# Tubulointerstitial nephritis antigen-like (Tinagl1) in Mus musculus

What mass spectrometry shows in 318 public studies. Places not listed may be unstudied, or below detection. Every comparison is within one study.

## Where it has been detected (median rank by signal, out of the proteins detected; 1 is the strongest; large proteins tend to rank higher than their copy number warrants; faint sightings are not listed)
kidney glomerulus; no. 62 of 8800 (1 study)
thoracic aorta; no. 140 of 7900 (1 study)
podocytes; no. 140 of 7400 (1 study)
glomeruli; no. 210 of 9700 (1 study)
aortic root; no. 110 of 2400 (1 study)
middle cerebral artery; no. 87 of 1100 (1 study)
lung fibroblasts; no. 320 of 7100 (1 study)
cerebral microvessels; no. 230 of 2300 (1 study)
glomerulus; no. 340 of 4200 (5 studies, 39 to 2100)
hepatoma cells; no. 560 of 8600 (1 study)
small mesenteric artery; no. 200 of 1100 (1 study)
aorta; no. 370 of 3600 (5 studies, 150 to 2600)
aortic arch; no. 240 of 1300 (2 studies, 210 to 270)
EpH4 cells; no. 340 of 1800 (1 study)
carotid artery; no. 170 of 300 (1 study)
superior mesenteric artery; no. 530 of 2400 (1 study)
adipose tissue; no. 880 of 6500 (1 study)
pulmonary artery smooth muscle cells; no. 520 of 2200 (1 study)
epididymal white adipose tissue; no. 910 of 5500 (4 studies, 460 to 1700)
cecal submucosal edema; no. 570 of 2100 (1 study)
cecum; no. 830 of 4200 (1 study)
cardiac endothelial cells; no. 610 of 2100 (1 study)
colon; no. 790 of 3400 (9 studies, middle half 670 to 1200)
lung; no. 1200 of 6000 (14 studies, middle half 550 to 2300)
large intestine; no. 1300 of 7300 (1 study)
stomach; no. 1300 of 7700 (3 studies, 830 to 1400)
sublingual gland; no. 980 of 3900 (1 study)
seminal vesicle; no. 380 of 560 (1 study)
lung tumor; no. 1200 of 5500 (1 study)
kidney tubules; no. 1200 of 6100 (2 studies, 1100 to 1400)
gonadal adipose tissue; no. 1300 of 6400 (1 study)
right ventricle; no. 1200 of 4800 (2 studies, 910 to 1400)
MEF cells; no. 1200 of 5100 (1 study)
sciatic nerve; no. 1400 of 6700 (4 studies, 1000 to 3300)
pancreatic cancer cells; no. 1400 of 7100 (1 study)
kidney; no. 1300 of 5800 (18 studies, middle half 1000 to 2300)
subcutaneous white adipose tissue; no. 1400 of 6100 (3 studies, 1200 to 3500)
thymus; no. 1500 of 7900 (2 studies)
gonadal white adipocytes; no. 1600 of 7600 (1 study)
muscle; no. 1100 of 3500 (2 studies, 930 to 1300)
brown adipose tissue; no. 1300 of 4700 (8 studies, middle half 960 to 1400)
olfactory bulb; no. 1400 of 5200 (2 studies, 1000 to 1700)
renal proximal tubule cells; no. 870 of 2000 (1 study)
jejunum; no. 1400 of 5400 (3 studies, 720 to 1600)
tendon; no. 1200 of 3600 (1 study)
liver-recruited macrophages; no. 1400 of 4600 (1 study)
kidney cortex; no. 860 of 1700 (1 study)
left ventricle; no. 1400 of 4700 (4 studies, 930 to 2200)
colon (Mus musculus with Citrobacter rodentium); no. 1500 of 4700 (1 study)
reprogrammed hepatocytes; no. 1400 of 3800 (1 study)
frontal cortex; no. 1600 of 5400 (2 studies, 1300 to 2000)
dorsal root ganglion; no. 2100 of 8800 (2 studies, 2000 to 2200)
pericytes; no. 1600 of 5000 (1 study)
submandibular gland; no. 1400 of 3900 (1 study)
proximal colon; no. 1800 of 5900 (1 study)
heart; no. 1600 of 4200 (23 studies, middle half 1200 to 1900)
back skin dermis; no. 1000 of 1900 (1 study)
circle of Willis; no. 1500 of 4000 (1 study)
spleen; no. 2100 of 7500 (9 studies, middle half 1800 to 2700)
heart left ventricle; no. 1100 of 1900 (4 studies, 1000 to 1400)
small intestine; no. 1900 of 6000 (2 studies, 330 to 3400)
thalamus; no. 2300 of 8800 (1 study)
iKras PDAC cells; no. 1800 of 5100 (1 study)
distal colon; no. 2000 of 6000 (1 study)
bone marrow neutrophils; no. 1700 of 4100 (2 studies, 1100 to 2300)
pancreas; no. 2300 of 7400 (2 studies, 1800 to 2700)
lymph node fibroblastic reticular cells; no. 1400 of 2800 (1 study)
visceral adipose tissue; no. 2100 of 6300 (2 studies, 330 to 3900)
subcutaneous adipose tissue; no. 2100 of 6200 (2 studies, 560 to 3700)
soleus muscle; no. 1900 of 4900 (4 studies, 1500 to 2500)
cerebellum; no. 2100 of 6000 (4 studies, 780 to 2900)
cardiomyocytes; no. 2100 of 5800 (2 studies, 900 to 3300)
paw skin; no. 2300 of 6900 (2 studies, 1900 to 2800)
kidney medullary cells; no. 1800 of 4200 (1 study)
liver; no. 2100 of 5300 (56 studies, middle half 1600 to 2700)
ileum; no. 1800 of 3800 (2 studies, 1100 to 2400)
liver endothelial cells; no. 1900 of 4100 (1 study)
cerebrospinal fluid; no. 1400 of 2200 (1 study)
gastrocnemius muscle; no. 2000 of 4100 (3 studies, 1700 to 3100)
KP-1 cells; no. 1900 of 3600 (1 study)
skeletal muscle; no. 1900 of 3800 (7 studies, 1100 to 3600)
cortical astrocytes; no. 2600 of 6500 (1 study)
intestine; no. 2800 of 7600 (3 studies, 2500 to 3000)
Y1 cells; no. 1900 of 3400 (1 study)
muscle-tendon junction; no. 1900 of 3400 (1 study)
tibialis anterior muscle; no. 1700 of 2500 (2 studies, 1300 to 2000)
hippocampus; no. 2500 of 5500 (15 studies, middle half 2000 to 3200)
brain endothelial cells; no. 2500 of 5500 (3 studies, 380 to 4700)
hypothalamus; no. 2700 of 6200 (4 studies, 1400 to 3500)
blood myeloid cells; no. 2700 of 6000 (1 study)
cortical thymic epithelial cells; no. 1900 of 2900 (1 study)
prostate; no. 2000 of 3100 (2 studies)
brain; no. 2800 of 6000 (19 studies, middle half 2400 to 3300)
striatum; no. 3000 of 6500 (3 studies, 1200 to 5000)
mIMCD-3 cells; no. 2700 of 5100 (2 studies, 1600 to 3800)
bone marrow; no. 3300 of 7600 (2 studies, 2300 to 4300)
skin fibroblasts; no. 2800 of 5400 (1 study)
embryonic fibroblasts; no. 3200 of 6600 (8 studies, middle half 2300 to 4000)
cerebral cortex; no. 3300 of 6500 (6 studies, 1500 to 4500)
Hepa 1-6 cells; no. 3200 of 6100 (2 studies, 2400 to 4100)
prefrontal cortex; no. 3300 of 6200 (3 studies, 3000 to 4400)
cortex; no. 2700 of 4200 (1 study)
liver sinusoidal endothelial cells; no. 3400 of 6500 (1 study)
hippocampal graft (Homo sapiens with Mus musculus); no. 3700 of 7600 (1 study)
quadriceps muscle; no. 3000 of 4700 (2 studies, 2600 to 3300)
lung adenocarcinoma cells; no. 3300 of 5500 (1 study)
ovary; no. 3700 of 6900 (2 studies, 2200 to 5200)
forebrain; no. 4000 of 7600 (1 study)
astrocytes; no. 3800 of 6100 (1 study)
forearm bone; no. 3900 of 6400 (1 study)
embryo; no. 3900 of 5700 (1 study)
ML-1 cells; no. 4300 of 7000 (1 study)
tenocytes; no. 4200 of 6200 (1 study)
C2C12 cells; no. 4600 of 7200 (1 study)
NIH-3T3 cells; no. 4700 of 6800 (1 study)
bone marrow-derived macrophages; no. 4900 of 7100 (2 studies, 4100 to 5600)

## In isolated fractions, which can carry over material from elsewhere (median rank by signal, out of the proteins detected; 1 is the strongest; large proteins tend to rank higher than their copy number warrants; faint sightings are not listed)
Matrigel, extracellular matrix; no. 19 of 460 (1 study)
8661 pancreatic cancer cells, culture medium; no. 48 of 2600 (1 study)
Engelbreth-Holm-Swarm sarcoma, extracellular matrix; no. 42 of 1600 (1 study)
pancreatic ductal adenocarcinoma cells, integrin adhesion complexes; no. 24 of 420 (1 study)
dermal microvascular endothelial cells, extracellular vesicles; no. 100 of 3300 (1 study)
reprogrammed hepatocytes, culture medium; no. 100 of 1700 (1 study)
prostate organoids, culture medium; no. 48 of 310 (1 study)
prostate dorsolateral lobe, extracellular matrix; no. 97 of 1200 (1 study)
iKras PDAC cells, RNA-bound proteins (OOPS interface); no. 150 of 2200 (1 study)
9091 pancreatic cancer cells, culture medium; no. 170 of 2700 (1 study)
4T1 cells, microvesicles; no. 76 of 460 (1 study)
pancreas, extracellular matrix; no. 53 of 200 (1 study)
keratinocytes, culture medium; no. 74 of 330 (1 study)
urinary bladder, integral membranes; no. 190 of 1800 (1 study)
embryonic fibroblasts, culture medium; no. 220 of 2200 (2 studies, 200 to 240)
placenta, extracellular vesicles; no. 200 of 1200 (1 study)
pancreatic cancer cells, culture medium; no. 360 of 2800 (1 study)
Tm1 cells, culture medium; no. 220 of 940 (1 study)
Melan-a cells, culture medium; no. 220 of 850 (1 study)
pancreas, extracellular matrix-enriched fraction; no. 290 of 1200 (1 study)
SCLC cells, extracellular vesicles; no. 440 of 2300 (1 study)
spinal cord, insoluble fraction; no. 580 of 3800 (1 study)
gonadal white adipocytes, culture medium; no. 850 of 6900 (1 study)
lung, insoluble fraction; no. 490 of 2000 (1 study)
brain endothelial cells, culture medium; no. 500 of 2000 (1 study)
cancer-associated fibroblasts, culture medium; no. 660 of 3400 (1 study)
kidney, nuclear extract; no. 970 of 7200 (1 study)
spleen, integral membranes; no. 540 of 2200 (1 study)
brain microvessels, microvascular fragments; no. 1100 of 9100 (1 study)
brain endothelial cells, extracellular vesicles; no. 1100 of 4900 (1 study)
lung, nuclear extract; no. 1500 of 7400 (1 study)
mesothelial cells, membranes; no. 1800 of 6000 (1 study)

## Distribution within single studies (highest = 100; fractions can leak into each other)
spleen 100, kidney 88, lung 59, skeletal muscle 43, down to liver 24
kidney 100, liver 35, brain 32
kidney 100, liver 65, brain 50
stomach 100, lung 87, subcutaneous white adipose tissue 66, gonadal adipose tissue 60, down to bone marrow 10
sciatic nerve 100, paw skin 62, dorsal root ganglion 59, dorsal spinal cord 41
fractions of 4T1 cells: small extracellular vesicles 100, large extracellular vesicles 29, motile vesicles 19, blebbisomes 7, down to 2800 g pellet 6

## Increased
low-quality vs standard-quality feeder layer, medium at 6 h [conditioned medium of lethally irradiated mouse 3T3-J2 fibroblast feeder cells]: 4.6-fold (n=3)
blastocyst vs full-grown oocyte [blastocysts from C57BL/6J female x PWK/PhJ male mice, cultured in vitro from 8-cell embryos vs full-grown oocytes of C57BL/6J female mice]: quantified only in Blastocyst (n=2)
mTOR inhibitor (5 days) vs normal E4.5 [single pre-implantation mouse embryos]: 1.9-fold (n=4)
Compound 27 Elovl1 inhibitor (5 days) vs vehicle [cytoplasmic fraction of bone marrow cells from INR leukemic mice co-cultured with bone marrow endothelial cells]: 1.6-fold (n=3)
4 weeks vs 1 week of age [brain of C57BL/6J mice]: 4.1-fold (n=9)
high-fat diet vs normal chow diet [interscapular brown adipose tissue of mice]: 1.4-fold (n=4)
12 weeks high-fat diet vs chow diet, in wild type [brown adipose tissue of mice]: 1.3-fold (n=4)
T-cadherin siRNA vs control siRNA [C2C12 mouse myotubes]: 1.5-fold (n=4)
7-nitroindazole vs untreated, in Cntnap2 knockout [cerebral cortex of 6-week-old male mice]: 2.1-fold (n=4)
wild-type C. rodentium-attached cells (6 dpi) vs uninfected [EpCAM+ colonic epithelial cells sorted from distal colon of C57BL/6 mice]: 3-fold (n=3)
CRM12 C. rodentium-attached cells (6 dpi) vs uninfected [EpCAM+ colonic epithelial cells sorted from distal colon of C57BL/6 mice]: 2.1-fold (n=3)
treated vs untreated [distal colon of mice]: 2.4-fold (n=8)
CYLD-deficient vs wild-type, day 3 of reprogramming [mouse embryonic fibroblasts and early iPSC colonies during reprogramming with Yamanaka factors]: 3.1-fold (n=3)
CYLD-deficient vs wild-type, day 4 of reprogramming [mouse embryonic fibroblasts and early iPSC colonies during reprogramming with Yamanaka factors]: 2.3-fold (n=3)
Dmxl1 and Dmxl2 double knockout vs control sgRNA [conditioned Opti-MEM medium (secretome) of doxycycline-induced Cas9 mouse embryonic fibroblasts]: 7-fold (n=5)
Bud23 knockout (Mck-Cre) vs Cre-negative littermate control [hearts of 26-day-old Bud23 fl/fl mice]: 2.2-fold (n=3)
cardiac-specific Cox10 knockout vs wild type [heart of young mice]: 1.5-fold (n=5)
aged (24 months) vs young (2 months) [decellularized extracellular matrix of heart tissue from mice]: 1.4-fold (n=3)
6-AN/Cys@ZIF-8 (24 h) vs untreated [mouse Hepa1-6 hepatoma cells]: 1.6-fold (n=4)
Kras G12D induction (doxycycline 24 h) vs uninduced [RNA-crosslinked protein interface fraction (OOPS) of mouse iKras pancreatic ductal adenocarcinoma cells]: 1.6-fold (n=6)
Kras G12D induction (doxycycline 24 h) vs uninduced [organic phase (non-RNA-bound) protein fraction (OOPS) of mouse iKras pancreatic ductal adenocarcinoma cells]: 1.6-fold (n=8)
unilateral ureteral obstruction vs sham operation [kidney of adult mice]: 2.7-fold (n=5)
Slc33a1 knockout with empty vector vs Slc33a1 cDNA add-back [Slc33a1 knockout KPK mouse lung cancer cells]: 1.4-fold (n=3)
osmotic stress (sucrose 450 mosm/L, 24 h) vs control medium, both mock transfected [mouse embryonic fibroblast (MEF) cells]: 2.7-fold (n=5)
osmotic stress (sucrose 450 mosm/L, 24 h) vs control medium, both Bpgm knockdown [mouse embryonic fibroblast (MEF) cells]: 3.2-fold (n=5)
day 3 vs day 1 after plating, wild-type Erk1 [NIH3T3 mouse fibroblast stable clones expressing human Erk1]: 2.5-fold (n=3)
treated vs untreated [proximal colon of mice]: 1.5-fold (n=8)
voluntary wheel running vs sedentary, female mice at ZT16 [quadriceps muscle of young mice]: 1.6-fold (n=3)
14-week-old vs 4-week-old females [sciatic nerve of C57BL/6J mice]: 2.3-fold (n=3)
imiquimod with vehicle gel vs vehicle gel only [back skin of adult mice]: 1.6-fold (n=6)

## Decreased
trametinib plus nintedanib (3 days) vs untreated [secreted proteins in concentrated culture supernatant of mouse 9091 pancreatic cancer cells]: 16-fold (n=3)
trametinib plus nintedanib (7 days) vs untreated [secreted proteins in concentrated culture supernatant of mouse 9091 pancreatic cancer cells]: 14-fold (n=3)
FOXO inhibitor vs none, both under mTOR inhibitor for 5 days [single pre-implantation mouse embryos]: 1.6-fold (n=4)
adenine-induced chronic kidney disease vs control diet, both vehicle-treated [tibial bone marrow of adult male C57BL/6JCrl mice]: 1.6-fold (n=5)
Psme3 siRNA vs control luciferase siRNA [mouse C2C12 myoblast cells]: 1.6-fold (n=2)
unstable plaque vs healthy plaque-free artery [carotid artery and aortic vessel segments of ApoE-/- C57BL/6J mice on a high-fat diet after tandem stenosis surgery]: 1.7-fold (n=8)
200 nM halofuginone (5 h) vs untreated, in eIF2α S/S cells [mouse embryonic fibroblasts with wild-type eIF2α (S/S)]: 1.3-fold (n=2)
200 nM halofuginone (5 h) vs untreated, in eIF2α A/A cells [mouse embryonic fibroblasts with non-phosphorylatable eIF2α (S51A, A/A)]: 1.3-fold (n=2)
8 weeks high-fat diet vs 8 weeks regular chow [epididymal visceral white adipose tissue of mice]: 1.8-fold (n=5)
4 weeks high-fat diet then 4 weeks chow vs 8 weeks regular chow [epididymal visceral white adipose tissue of mice]: 1.9-fold (n=5)
medium from Atg7 knockout adipocytes vs medium from wild type adipocytes, both on high-fat diet [medium conditioned for 24 h by gonadal white adipose tissue adipocytes from high-fat-diet-fed mice]: 2.9-fold (n=4)
TGFB1 vs untreated, in wild-type hepatocytes [conditioned medium (secretome) of cultured wild-type mouse hepatocytes]: 2-fold (n=4)
differentiated enterocyte-like state (Wnt inhibition with IWP-2) vs crypt-like state (Wnt stimulation with CHIR99021) [culture medium of mini-gut organoids grown from mouse Lgr5+ intestinal stem cells]: 2-fold (n=2)
Foxn1 overexpression vs GFP control, both in normoxia [cultured mouse keratinocytes co-cultured with dermal fibroblasts]: 2-fold
Foxn1 overexpression vs GFP control, both in hypoxia [cultured mouse keratinocytes co-cultured with dermal fibroblasts]: 1.7-fold
4 weeks vs 1 week of age [kidney of C57BL/6J mice]: 1.5-fold (n=10)
ethanol vs untreated, in wild-type cells [mouse kidney medullary (KM) cells]: 7.2-fold (n=3)
ethanol vs untreated, in Bbs4 knockout cells [mouse kidney medullary (KM) cells]: quantified only in Bbs4 KO untreated (n=3)
DEN-induced tumor vs nontumor tissue of DEN-treated mice [mitochondria isolated from liver of adult C3H/HeJ mice]: 3.1-fold (n=9)
Apc/Smad4 intestinal cancer cachexia vs wild-type littermates, males [liver of C57BL/6N-background mice]: 1.4-fold (n=2)
hepatocyte Tsc1 knockout with RagA GTP vs wild type [livers of adult female mice after 24 h fasting]: 1.8-fold (n=4)
32 °C vs 37 °C, both in 350 mOsm/l medium [quiescent primary lung fibroblasts from mice, grown to confluence in culture]: 1.6-fold (n=2)
day 21 vs day 7 of osteogenic differentiation [matrix vesicles isolated from extracellular matrix of MC3T3-E1 mouse osteoblast cultures]: 1.7-fold (n=3)
BB94 vs DMSO [conditioned medium of cultured pancreatic cancer cells derived from KPCP mouse tumors]: 2-fold (n=3)
24 h 2D culture of primary hepatocytes vs whole liver [primary hepatocytes isolated from liver of adult male C57BL/6NTac mice and 2D-cultured vs liver of adult male C57BL/6NTac mice]: quantified only in Liver (n=8)

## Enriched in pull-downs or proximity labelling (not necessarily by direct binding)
3XFLAG-YAP pull-down vs 3XFLAG-Ruby pull-down [anti-FLAG pull-downs from conditionally immortalized mouse podocytes (hsMPs) expressing 3XFLAG-tagged protein]: quantified only in YAP bait (n=5)

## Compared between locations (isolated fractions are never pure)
MoVes vs small EVs [extracellular vesicles from mouse 4T1 breast cancer cells]: 4.7-fold lower (n=3)
MoVes vs large EVs [extracellular vesicles from mouse 4T1 breast cancer cells]: 1.8-fold lower (n=3)
brain capillary fraction vs whole brain lysate [Mus musculus]: 10-fold higher (n=4)
isolated brain endothelial cells vs full brain tissue [Mus musculus]: quantified only in Brain endothelial cells (n=4)
cerebellum vs frontal cortex [Mus musculus]: 1.8-fold higher (n=8)
cTECs vs mTECs [Mus musculus]: 1.6-fold higher (n=3)
kidney vs brain [Mus musculus]: 3.1-fold higher (n=2)
kidney vs brain [Mus musculus]: 2-fold higher (n=2)
kidney vs liver, ZT4 [Mus musculus nuclear extract]: 5-fold higher (n=3)
kidney vs liver, ZT7 [Mus musculus nuclear extract]: 3.3-fold higher (n=3)
liver vs kidney [Mus musculus]: 3.7-fold lower (n=4)
lung vs liver, ZT7 [Mus musculus nuclear extract]: 3.1-fold higher (n=3)
lung vs liver, ZT10 [Mus musculus nuclear extract]: 4.3-fold higher (n=3)
epithelial cell-enriched fraction vs whole jejunum tissue [Mus musculus]: 2.8-fold lower (n=9)

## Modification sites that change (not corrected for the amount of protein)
S303 phosphorylation (Q99JR5): 32 °C vs 37 °C, both in 350 mOsm/l medium [quiescent primary lung fibroblasts from mice, grown to confluence in culture]: 2.3-fold lower (n=2)